# Proteins co-purifying with HA-tagged KIF1C G102A from differentiated human SH-SY5Y cells

The G102A substitution in the motor domain of the kinesin KIF1C is associated with hereditary spastic paraplegia. Human SH-SY5Y neuroblastoma cells stably expressing the HA-tagged mutant were differentiated with retinoic acid and then BDNF. Bound proteins were captured on anti-HA beads and compared with pull-downs from cells expressing the HA tag alone. The spectra were matched against mouse protein sequences, so proteins carry the names of their mouse orthologs.

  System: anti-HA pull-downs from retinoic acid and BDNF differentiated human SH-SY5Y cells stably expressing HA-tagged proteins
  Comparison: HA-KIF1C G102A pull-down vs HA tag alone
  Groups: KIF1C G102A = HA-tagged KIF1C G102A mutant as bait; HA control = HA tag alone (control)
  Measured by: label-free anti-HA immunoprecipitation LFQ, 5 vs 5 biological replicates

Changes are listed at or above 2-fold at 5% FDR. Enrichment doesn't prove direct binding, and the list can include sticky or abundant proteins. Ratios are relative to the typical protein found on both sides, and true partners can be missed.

Of 1180 proteins compared, 27 were enriched.

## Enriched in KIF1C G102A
gene,description,fold
Kif1c,Kinesin-like protein KIF1C,6000-fold
Magoh/Magohb,Protein mago nashi homolog,9.3-fold
Rbm8a,RNA-binding protein 8A,5.9-fold
Pabpc1,Polyadenylate-binding protein 1,4.1-fold
Igf2bp3,Insulin-like growth factor 2 mRNA-binding protein 3,4-fold
Ythdf2,YTH domain-containing family protein 2,3.4-fold
Stau2,Double-stranded RNA-binding protein Staufen homolog 2,3.3-fold
Ybx1,Y-box-binding protein 1,3.1-fold
FAM120A,Constitutive coactivator of PPAR-gamma-like protein 1,3.1-fold
Chtop,Chromatin target of PRMT1 protein,3-fold
Eif4a3,Eukaryotic initiation factor 4A-III,2.9-fold
Larp1,La-related protein 1,2.9-fold
Elavl4,ELAV-like protein 4,2.8-fold
Msi2,RNA-binding protein Musashi homolog 2,2.6-fold
Elavl3,ELAV-like protein 3,2.4-fold
Ythdf1,YTH domain-containing family protein 1,2.3-fold
Pnn,Pinin,2.3-fold
Acin1,Apoptotic chromatin condensation inducer in the nucleus,2.3-fold
Sap18,Histone deacetylase complex subunit SAP18,2.3-fold
Clasp1,CLIP-associating protein 1,2.1-fold
Prkra,Interferon-inducible double-stranded RNA-dependent protein kinase activator A,2.1-fold

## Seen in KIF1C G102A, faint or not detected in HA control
gene,protein_name,replicates_detected
Kif1b,Kinesin-like protein KIF1B,5/5
Kifbp,KIF-binding protein,5/5
Bag2,BAG family molecular chaperone regulator 2,5/5
Casc3,Protein CASC3,5/5
Ccdc9,Coiled-coil domain-containing protein 9,5/5
Cnbp,CCHC-type zinc finger nucleic acid binding protein,5/5

The mutant motor co-purifies with exon junction complex proteins (MAGOH, RBM8A, EIF4A3, CASC3). It also brings down a wider set of mRNA-binding proteins, including PABPC1, IGF2BP3, YTHDF1 and YTHDF2, STAU2, and the neuronal ELAV proteins ELAVL3 and ELAVL4, which suggests capture of whole mRNA–protein particles. KIF1B is closely related to KIF1C, so part of its signal may come from peptides shared with the overexpressed bait.